**Arabidopsis thaliana SEC13B Protein transport protein SEC13 homolog B**

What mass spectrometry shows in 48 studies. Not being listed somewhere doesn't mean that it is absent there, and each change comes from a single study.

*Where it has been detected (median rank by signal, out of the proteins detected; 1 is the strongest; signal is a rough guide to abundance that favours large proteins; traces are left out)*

- mature pollen [rank 310 of 3700 (1 study)]
- root [rank 530 of 5700 (6 studies, 240 to 1600)]
- dry seed [rank 800 of 2800 (1 study)]
- cell suspension culture [rank 1100 of 4800 (1 study)]
- seedling [rank 1200 of 4200 (16 studies, middle half 1000 to 1600)]
- embryo [rank 980 of 1900 (1 study)]
- seed [rank 1600 of 4600 (2 studies, 960 to 2200)]
- leaf [rank 1600 of 3600 (2 studies, 1400 to 1800)]
- rosette [rank 1500 of 3100 (4 studies, 910 to 2300)]
- shoot [rank 1900 of 4400 (5 studies, 610 to 3100)]
- whole plant [rank 1900 of 4600 (5 studies, 1300 to 5700)]
- cultured cells [rank 2200 of 5100 (2 studies, 1500 to 2800)]

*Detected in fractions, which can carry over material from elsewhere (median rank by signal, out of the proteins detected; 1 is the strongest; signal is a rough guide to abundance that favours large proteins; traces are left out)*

- cultured cells, clathrin-coated vesicles [rank 200 of 3400 (1 study)]
- leaf nuclei, nuclear extract [rank 350 of 1600 (1 study)]
- root, plasma membrane [rank 880 of 4800 (1 study)]
- seed, monosomes [rank 1200 of 6300 (1 study)]
- cell suspension culture, soluble fraction [rank 1400 of 6000 (1 study)]
- seed, polysomes [rank 1500 of 5300 (1 study)]

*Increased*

- seeds of Arabidopsis thaliana accession Col-0 | imbibed (48 h) vs freshly harvested seeds, polysomal fraction | 4× (n=3)
- 6-day-old Arabidopsis thaliana Col-0 seedlings | lincomycin vs untreated, in Col-0 | 2.1× (n=3)
- Arabidopsis thaliana Col-0 plants | nitrogen starvation vs control with nitrogen | 1.6× (n=4)
- Arabidopsis thaliana plants | nitrogen starvation vs control with nitrogen, in atg5 knockout | 1.6× (n=4)
- Arabidopsis thaliana plants | nitrogen starvation vs control with nitrogen, in atg7 knockout | 1.7× (n=4)
- Arabidopsis thaliana plants | nitrogen starvation vs control with nitrogen, in atg8 nine-gene mutant | 1.5× (n=4)

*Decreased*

- seeds of Arabidopsis thaliana accession Cvi-0 vs seeds of Arabidopsis thaliana accession Col-0 | Cvi-0 vs Col-0, imbibed seeds, polysomal fraction | 4.5× (n=3)
- whole seedlings of Arabidopsis thaliana Col-0 grown 3 days in the dark | 72 h white light vs 0 h (etiolated) | 1.7× (n=3)

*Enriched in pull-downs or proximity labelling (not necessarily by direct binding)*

- anti-GFP pull-downs from Arabidopsis thaliana seedlings | GFP-FREE1 pull-down vs GFP alone | quantified only in GFP-FREE1 (n=3)
- streptavidin pull-downs of biotinylated proteins from 4-day-old Arabidopsis thaliana seedlings | PNET1-TurboID pull-down vs wild type | 5.1× (n=2)